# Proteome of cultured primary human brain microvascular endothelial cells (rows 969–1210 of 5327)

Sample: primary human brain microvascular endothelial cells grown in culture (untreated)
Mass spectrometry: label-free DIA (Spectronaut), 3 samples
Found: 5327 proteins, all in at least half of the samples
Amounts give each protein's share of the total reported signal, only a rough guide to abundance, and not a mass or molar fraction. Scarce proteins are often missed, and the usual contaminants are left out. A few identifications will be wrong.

| rank | gene | description | share (%) |
| --- | --- | --- | --- |
| 969 | ALYREF | THO complex subunit 4 | 0.015 |
| 970 | SRP9 | Signal recognition particle 9 kDa protein | 0.015 |
| 971 | AP3B1 | AP-3 complex subunit beta-1 | 0.015 |
| 972 | HEXB | Beta-hexosaminidase subunit beta | 0.015 |
| 973 | RAB14 | Ras-related protein Rab-14 | 0.015 |
| 974 | CYC1 | Cytochrome c1, heme protein, mitochondrial | 0.015 |
| 975 | DLAT | Dihydrolipoyllysine-residue acetyltransferase component of pyruvate dehydrogenase complex, mitochondrial | 0.015 |
| 976 | GNPDA1 | Glucosamine-6-phosphate deaminase 1 | 0.015 |
| 977 | NSUN2 | RNA cytosine C(5)-methyltransferase NSUN2 | 0.015 |
| 978 | ALDH9A1 | 4-trimethylaminobutyraldehyde dehydrogenase | 0.015 |
| 979 | NCLN | BOS complex subunit NCLN | 0.015 |
| 980 | FARSA | Phenylalanine--tRNA ligase alpha subunit | 0.015 |
| 981 | NANS | N-acetylneuraminate-9-phosphate synthase | 0.015 |
| 982 | PPP2R2A | Serine/threonine-protein phosphatase 2A 55 kDa regulatory subunit B alpha isoform | 0.015 |
| 983 | DDX46 | Probable ATP-dependent RNA helicase DDX46 | 0.015 |
| 984 | BLVRA | Biliverdin reductase A | 0.015 |
| 985 | ACIN1 | Apoptotic chromatin condensation inducer in the nucleus | 0.015 |
| 986 | NUP133 | Nuclear pore complex protein Nup133 | 0.015 |
| 987 | MAP2K2 | Dual specificity mitogen-activated protein kinase kinase 2 | 0.015 |
| 988 | PTPN1 | Tyrosine-protein phosphatase non-receptor type 1 | 0.015 |
| 989 | MACROH2A1 | Core histone macro-H2A.1 | 0.015 |
| 990 | GALK1 | Galactokinase | 0.015 |
| 991 | TBCB | Tubulin-folding cofactor B | 0.015 |
| 992 | HGS | Hepatocyte growth factor-regulated tyrosine kinase substrate | 0.015 |
| 993 | RANBP1 | Ran-specific GTPase-activating protein | 0.015 |
| 994 | FKBP9 | Peptidyl-prolyl cis-trans isomerase FKBP9 | 0.015 |
| 995 | CARS1 | Cysteine--tRNA ligase, cytoplasmic | 0.015 |
| 996 | SRPRB | Signal recognition particle receptor subunit beta | 0.015 |
| 997 | ECI2 | Enoyl-CoA delta isomerase 2 | 0.015 |
| 998 | STOML2 | Stomatin-like protein 2, mitochondrial | 0.015 |
| 999 | ELOB | Elongin-B | 0.015 |
| 1000 | USP9X | Ubiquitin carboxyl-terminal hydrolase 9X | 0.014 |
| 1001 | LIMA1 | LIM domain and actin-binding protein 1 | 0.014 |
| 1002 | RBM3 | RNA-binding protein 3 | 0.014 |
| 1003 | ADRM1 | Proteasomal ubiquitin receptor ADRM1 | 0.014 |
| 1004 | HIP1R | Huntingtin-interacting protein 1-related protein | 0.014 |
| 1005 | UBA2 | SUMO-activating enzyme subunit 2 | 0.014 |
| 1006 | NIBAN2 | Protein Niban 2 | 0.014 |
| 1007 | TMX1 | Thioredoxin-related transmembrane protein 1 | 0.014 |
| 1008 | ALDH1A2 | Retinal dehydrogenase 2 | 0.014 |
| 1009 | ACSL4 | Long-chain-fatty-acid--CoA ligase 4 | 0.014 |
| 1010 | POR | NADPH--cytochrome P450 reductase | 0.014 |
| 1011 | NUDT21 | Cleavage and polyadenylation specificity factor subunit 5 | 0.014 |
| 1012 | ZC3HAV1 | Zinc finger CCCH-type antiviral protein 1 | 0.014 |
| 1013 | EMC1 | ER membrane protein complex subunit 1 | 0.014 |
| 1014 | S100A13 | Protein S100-A13 | 0.014 |
| 1015 | TSN | Translin | 0.014 |
| 1016 | SNCA | Alpha-synuclein | 0.014 |
| 1017 | ATP1B3 | Sodium/potassium-transporting ATPase subunit beta-3 | 0.014 |
| 1018 | DBNL | Drebrin-like protein | 0.014 |
| 1019 | BCAP31 | B-cell receptor-associated protein 31 | 0.014 |
| 1020 | NRP2 | Neuropilin-2 | 0.014 |
| 1021 | USP7 | Ubiquitin carboxyl-terminal hydrolase 7 | 0.014 |
| 1022 | F11R | Junctional adhesion molecule A | 0.014 |
| 1023 | NDUFS2 | NADH dehydrogenase [ubiquinone] iron-sulfur protein 2, mitochondrial | 0.014 |
| 1024 | BAG6 | Large proline-rich protein BAG6 | 0.014 |
| 1025 | MBNL1 | Muscleblind-like protein 1 | 0.014 |
| 1026 | TP53I3 | Quinone oxidoreductase PIG3 | 0.014 |
| 1027 | PXN | Paxillin | 0.014 |
| 1028 | RPL32 | Large ribosomal subunit protein eL32 | 0.014 |
| 1029 | RAB10 | Ras-related protein Rab-10 | 0.014 |
| 1030 | KHDRBS1 | KH domain-containing, RNA-binding, signal transduction-associated protein 1 | 0.014 |
| 1031 | CMPK1 | UMP-CMP kinase | 0.014 |
| 1032 | IL6ST | Interleukin-6 receptor subunit beta | 0.014 |
| 1033 | FXR1 | RNA-binding protein FXR1 | 0.014 |
| 1034 | GSR | Glutathione reductase, mitochondrial | 0.014 |
| 1035 | PSME3 | Proteasome activator complex subunit 3 | 0.014 |
| 1036 | ERO1A | ERO1-like protein alpha | 0.014 |
| 1037 | ADAR | Double-stranded RNA-specific adenosine deaminase | 0.014 |
| 1038 | ATP5PB | ATP synthase peripheral stalk subunit b, mitochondrial | 0.014 |
| 1039 | CD9 | CD9 antigen | 0.014 |
| 1040 | EIF3G | Eukaryotic translation initiation factor 3 subunit G | 0.014 |
| 1041 | PMM2 | Phosphomannomutase 2 | 0.014 |
| 1042 | TPP1 | Tripeptidyl-peptidase 1 | 0.014 |
| 1043 | U2AF1 | Splicing factor U2AF 35 kDa subunit | 0.014 |
| 1044 | CDV3 | Protein CDV3 homolog | 0.014 |
| 1045 | EWSR1 | RNA-binding protein EWS | 0.014 |
| 1046 | DNAJC3 | DnaJ homolog subfamily C member 3 | 0.014 |
| 1047 | CAT | Catalase | 0.014 |
| 1048 | GMPS | GMP synthase [glutamine-hydrolyzing] | 0.014 |
| 1049 | PSMD14 | 26S proteasome non-ATPase regulatory subunit 14 | 0.014 |
| 1050 | P3H3 | Prolyl 3-hydroxylase 3 | 0.014 |
| 1051 | CNN3 | Calponin-3 | 0.014 |
| 1052 | GDF15 | Growth/differentiation factor 15 | 0.014 |
| 1053 | HSD17B12 | Very-long-chain 3-oxoacyl-CoA reductase | 0.013 |
| 1054 | NSDHL | Sterol-4-alpha-carboxylate 3-dehydrogenase, decarboxylating | 0.013 |
| 1055 | NCSTN | Nicastrin | 0.013 |
| 1056 | CDKN2AIP | CDKN2A-interacting protein | 0.013 |
| 1057 | PGRMC2 | Membrane-associated progesterone receptor component 2 | 0.013 |
| 1058 | SLC25A24 | Mitochondrial adenyl nucleotide antiporter SLC25A24 | 0.013 |
| 1059 | NUP98 | Nuclear pore complex protein Nup98-Nup96 | 0.013 |
| 1060 | BUB3 | Mitotic checkpoint protein BUB3 | 0.013 |
| 1061 | GBA |  | 0.013 |
| 1062 | HCFC1 | Host cell factor 1 | 0.013 |
| 1063 | RAB32 | Ras-related protein Rab-32 | 0.013 |
| 1064 | PPP1R7 | Protein phosphatase 1 regulatory subunit 7 | 0.013 |
| 1065 | ASCC3 | Activating signal cointegrator 1 complex subunit 3 | 0.013 |
| 1066 | IST1 | IST1 homolog | 0.013 |
| 1067 | ATXN2L | Ataxin-2-like protein | 0.013 |
| 1068 | IDE | Insulin-degrading enzyme | 0.013 |
| 1069 | ERAP1 | Endoplasmic reticulum aminopeptidase 1 | 0.013 |
| 1070 | TM9SF2 | Transmembrane 9 superfamily member 2 | 0.013 |
| 1071 | DNAJC10 | DnaJ homolog subfamily C member 10 | 0.013 |
| 1072 | BZW2 | eIF5-mimic protein 1 | 0.013 |
| 1073 | COPZ1 | Coatomer subunit zeta-1 | 0.013 |
| 1074 | NCEH1 | Neutral cholesterol ester hydrolase 1 | 0.013 |
| 1075 | BOLA2 | BolA-like protein 2 | 0.013 |
| 1076 | SH3GLB1 | Endophilin-B1 | 0.013 |
| 1077 | ARHGEF1 | Rho guanine nucleotide exchange factor 1 | 0.013 |
| 1078 | RTRAF | RNA transcription, translation and transport factor protein | 0.013 |
| 1079 | FLOT2 | Flotillin-2 | 0.013 |
| 1080 | GRN | Progranulin | 0.013 |
| 1081 | GPD2 | Glycerol-3-phosphate dehydrogenase, mitochondrial | 0.013 |
| 1082 | SEC11A | Signal peptidase complex catalytic subunit SEC11A | 0.013 |
| 1083 | CPT1A | Carnitine O-palmitoyltransferase 1, liver isoform | 0.013 |
| 1084 | STX7 | Syntaxin-7 | 0.013 |
| 1085 | MAP4K4 | Mitogen-activated protein kinase kinase kinase kinase 4 | 0.013 |
| 1086 | CRK | Adapter molecule crk | 0.013 |
| 1087 | DHCR7 | 7-dehydrocholesterol reductase | 0.013 |
| 1088 | UAP1L1 | UDP-N-acetylhexosamine pyrophosphorylase-like protein 1 | 0.013 |
| 1089 | TGFBR2 | TGF-beta receptor type-2 | 0.013 |
| 1090 | PARP4 | Protein mono-ADP-ribosyltransferase PARP4 | 0.013 |
| 1091 | UBA6 | Ubiquitin-like modifier-activating enzyme 6 | 0.013 |
| 1092 | MGST1 | Microsomal glutathione S-transferase 1 | 0.013 |
| 1093 | PREP | Prolyl endopeptidase | 0.013 |
| 1094 | H2AZ1/H2AZ2 | Histone H2A.Z | 0.013 |
| 1095 | HP1BP3 | Heterochromatin protein 1-binding protein 3 | 0.013 |
| 1096 | PODXL | Podocalyxin | 0.013 |
| 1097 | YBX3 | Y-box-binding protein 3 | 0.013 |
| 1098 | PSMD5 | 26S proteasome non-ATPase regulatory subunit 5 | 0.013 |
| 1099 | NCKAP1 | Nck-associated protein 1 | 0.013 |
| 1100 | PGAM5 | Serine/threonine-protein phosphatase PGAM5, mitochondrial | 0.013 |
| 1101 | RBM39 | RNA-binding protein 39 | 0.013 |
| 1102 | ADAM10 | Disintegrin and metalloproteinase domain-containing protein 10 | 0.013 |
| 1103 | LBR | Delta(14)-sterol reductase LBR | 0.013 |
| 1104 | TIE1 | Tyrosine-protein kinase receptor Tie-1 | 0.013 |
| 1105 | UBAP2L | Ubiquitin-associated protein 2-like | 0.013 |
| 1106 | RAB13 | Ras-related protein Rab-13 | 0.012 |
| 1107 | TARDBP | TAR DNA-binding protein 43 | 0.012 |
| 1108 | FERMT2 | Fermitin family homolog 2 | 0.012 |
| 1109 | TWF1 | Twinfilin-1 | 0.012 |
| 1110 | PITPNB | Phosphatidylinositol transfer protein beta isoform | 0.012 |
| 1111 | ACAD9 | Complex I assembly factor ACAD9, mitochondrial | 0.012 |
| 1112 | ECH1 | Delta(3,5)-Delta(2,4)-dienoyl-CoA isomerase, mitochondrial | 0.012 |
| 1113 | MAGED2 | Melanoma-associated antigen D2 | 0.012 |
| 1114 | PABPN1 | Polyadenylate-binding protein 2 | 0.012 |
| 1115 | DDX42 | ATP-dependent RNA helicase DDX42 | 0.012 |
| 1116 | GMPPB | Mannose-1-phosphate guanylyltransferase catalytic subunit beta | 0.012 |
| 1117 | DOCK4 | Dedicator of cytokinesis protein 4 | 0.012 |
| 1118 | SURF4 | Surfeit locus protein 4 | 0.012 |
| 1119 | UBE2K | Ubiquitin-conjugating enzyme E2 K | 0.012 |
| 1120 | NDUFA9 | NADH dehydrogenase [ubiquinone] 1 alpha subcomplex subunit 9, mitochondrial | 0.012 |
| 1121 | S100A16 | Protein S100-A16 | 0.012 |
| 1122 | ALDH7A1 | Alpha-aminoadipic semialdehyde dehydrogenase | 0.012 |
| 1123 | PON2 | Serum paraoxonase/arylesterase 2 | 0.012 |
| 1124 | NUMA1 | Nuclear mitotic apparatus protein 1 | 0.012 |
| 1125 | SQSTM1 | Sequestosome-1 | 0.012 |
| 1126 | UBE2M | NEDD8-conjugating enzyme Ubc12 | 0.012 |
| 1127 | RBM25 | RNA-binding protein 25 | 0.012 |
| 1128 | SFXN1 | Sideroflexin-1 | 0.012 |
| 1129 | SERPINE1 | Plasminogen activator inhibitor 1 | 0.012 |
| 1130 | GNG12 | Guanine nucleotide-binding protein G(I)/G(S)/G(O) subunit gamma-12 | 0.012 |
| 1131 | IARS2 | Isoleucine--tRNA ligase, mitochondrial | 0.012 |
| 1132 | VPS29 | Vacuolar protein sorting-associated protein 29 | 0.012 |
| 1133 | PRKACB | cAMP-dependent protein kinase catalytic subunit beta | 0.012 |
| 1134 | RAI14 | Ankycorbin | 0.012 |
| 1135 | ARHGAP17 | Rho GTPase-activating protein 17 | 0.012 |
| 1136 | DKC1 | H/ACA ribonucleoprotein complex subunit DKC1 | 0.012 |
| 1137 | PFN2 | Profilin-2 | 0.012 |
| 1138 | CC2D1A | Coiled-coil and C2 domain-containing protein 1A | 0.012 |
| 1139 | LARP1 | La-related protein 1 | 0.012 |
| 1140 | GRHPR | Glyoxylate reductase/hydroxypyruvate reductase | 0.012 |
| 1141 | DIAPH1 | Protein diaphanous homolog 1 | 0.012 |
| 1142 | STX12 | Syntaxin-12 | 0.012 |
| 1143 | AIFM1 | Apoptosis-inducing factor 1, mitochondrial | 0.012 |
| 1144 | ME2 | NAD-dependent malic enzyme, mitochondrial | 0.012 |
| 1145 | NOP56 | Nucleolar protein 56 | 0.012 |
| 1146 | NECTIN2 | Nectin-2 | 0.012 |
| 1147 | PSMB3 | Proteasome subunit beta type-3 | 0.012 |
| 1148 | CRTAP | Cartilage-associated protein | 0.012 |
| 1149 | CAPRIN1 | Caprin-1 | 0.012 |
| 1150 | DNAJB11 | DnaJ homolog subfamily B member 11 | 0.012 |
| 1151 | UFL1 | E3 UFM1-protein ligase 1 | 0.012 |
| 1152 | TOP1 | DNA topoisomerase 1 | 0.012 |
| 1153 | TMEM33 | Transmembrane protein 33 | 0.012 |
| 1154 | RPL36A/RPL36AL | Large ribosomal subunit protein eL42 | 0.012 |
| 1155 | HLA-C | HLA class I histocompatibility antigen, C alpha chain | 0.012 |
| 1156 | IKBIP | Inhibitor of nuclear factor kappa-B kinase-interacting protein | 0.012 |
| 1157 | SAMM50 | Sorting and assembly machinery component 50 homolog | 0.012 |
| 1158 | EIF3J | Eukaryotic translation initiation factor 3 subunit J | 0.012 |
| 1159 | ANP32B | Acidic leucine-rich nuclear phosphoprotein 32 family member B | 0.012 |
| 1160 | CTBP1 | C-terminal-binding protein 1 | 0.012 |
| 1161 | EIF4E | Eukaryotic translation initiation factor 4E | 0.011 |
| 1162 | RAB18 | Ras-related protein Rab-18 | 0.011 |
| 1163 | ATL3 | Atlastin-3 | 0.011 |
| 1164 | ABRACL | Costars family protein ABRACL | 0.011 |
| 1165 | H2AC4/H2AC6 | Histone H2A type 1-B/E | 0.011 |
| 1166 | AK3 | GTP:AMP phosphotransferase AK3, mitochondrial | 0.011 |
| 1167 | SNX2 | Sorting nexin-2 | 0.011 |
| 1168 | CPSF2 | Cleavage and polyadenylation specificity factor subunit 2 | 0.011 |
| 1169 | SAFB | Scaffold attachment factor B1 | 0.011 |
| 1170 | GFM1 | Elongation factor G, mitochondrial | 0.011 |
| 1171 | DNAJB1 | DnaJ homolog subfamily B member 1 | 0.011 |
| 1172 | SNX1 | Sorting nexin-1 | 0.011 |
| 1173 | RBBP4 | Histone-binding protein RBBP4 | 0.011 |
| 1174 | CARM1 | Histone-arginine methyltransferase CARM1 | 0.011 |
| 1175 | SKP1 | S-phase kinase-associated protein 1 | 0.011 |
| 1176 | PRPS1 | Ribose-phosphate pyrophosphokinase 1 | 0.011 |
| 1177 | TFG | Protein TFG | 0.011 |
| 1178 | SNAP23 | Synaptosomal-associated protein 23 | 0.011 |
| 1179 | IPO4 | Importin-4 | 0.011 |
| 1180 | GIMAP1 | GTPase IMAP family member 1 | 0.011 |
| 1181 | GALNT1 | Polypeptide N-acetylgalactosaminyltransferase 1 | 0.011 |
| 1182 | DDX19A | ATP-dependent RNA helicase DDX19A | 0.011 |
| 1183 | YKT6 | Synaptobrevin homolog YKT6 | 0.011 |
| 1184 | VPS4B | Vacuolar protein sorting-associated protein 4B | 0.011 |
| 1185 | SNRNP40 | U5 small nuclear ribonucleoprotein 40 kDa protein | 0.011 |
| 1186 | SEC13 | Protein SEC13 homolog | 0.011 |
| 1187 | ITGB3 | Integrin beta-3 | 0.011 |
| 1188 | RO60 | RNA-binding protein RO60 | 0.011 |
| 1189 | SUMO3 | Small ubiquitin-related modifier 3 | 0.011 |
| 1190 | ASPH | Aspartyl/asparaginyl beta-hydroxylase | 0.011 |
| 1191 | GET3 | ATPase GET3 | 0.011 |
| 1192 | MYO1B | Unconventional myosin-Ib | 0.011 |
| 1193 | FNDC3B | Fibronectin type III domain-containing protein 3B | 0.011 |
| 1194 | CKAP5 | Cytoskeleton-associated protein 5 | 0.011 |
| 1195 | PALMD | Palmdelphin | 0.011 |
| 1196 | LRRC40 | Leucine-rich repeat-containing protein 40 | 0.011 |
| 1197 | AAK1 | AP2-associated protein kinase 1 | 0.011 |
| 1198 | PPP1CB | Serine/threonine-protein phosphatase PP1-beta catalytic subunit | 0.011 |
| 1199 | ATP6V0D1 | V-type proton ATPase subunit d 1 | 0.011 |
| 1200 | LETM1 | Mitochondrial proton/calcium exchanger protein | 0.011 |
| 1201 | CPSF6 | Cleavage and polyadenylation specificity factor subunit 6 | 0.011 |
| 1202 | DOCK9 | Dedicator of cytokinesis protein 9 | 0.011 |
| 1203 | FTH1 | Ferritin heavy chain | 0.011 |
| 1204 | PTTG1IP | Pituitary tumor-transforming gene 1 protein-interacting protein | 0.011 |
| 1205 | ECPAS | Proteasome adapter and scaffold protein ECM29 | 0.011 |
| 1206 | SUN2 | SUN domain-containing protein 2 | 0.011 |
| 1207 | RPS24 | Small ribosomal subunit protein eS24 | 0.011 |
| 1208 | JPT2 | Jupiter microtubule associated homolog 2 | 0.011 |
| 1209 | UROD | Uroporphyrinogen decarboxylase | 0.011 |
| 1210 | LAMTOR1 | Ragulator complex protein LAMTOR1 | 0.011 |